Sulfotransferase 1C1 (Sult1c1), Rattus norvegicus

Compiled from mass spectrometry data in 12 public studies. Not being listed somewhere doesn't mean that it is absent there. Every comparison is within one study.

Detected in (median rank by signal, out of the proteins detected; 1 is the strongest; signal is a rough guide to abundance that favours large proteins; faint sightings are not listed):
- primary hepatocytes	rank 260 of 2200 (1 study)
- liver	rank 330 of 2800 (9 studies, middle half 300 to 600)

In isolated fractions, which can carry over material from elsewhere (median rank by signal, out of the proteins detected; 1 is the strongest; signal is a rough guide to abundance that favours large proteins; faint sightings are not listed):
- liver, microsomes	rank 850 of 5400 (1 study)

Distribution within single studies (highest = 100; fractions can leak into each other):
- liver 100

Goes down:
- liver of male Sprague-Dawley rats; pork protein diet vs casein diet: 1.6-fold (n=10)
- liver of rats; ZSF1 obese HFpEF vs WKY control: 7.8-fold (n=5)

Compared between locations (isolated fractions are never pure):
- Rattus norvegicus; liver vs brain: 13-fold higher (n=8, technical repeats)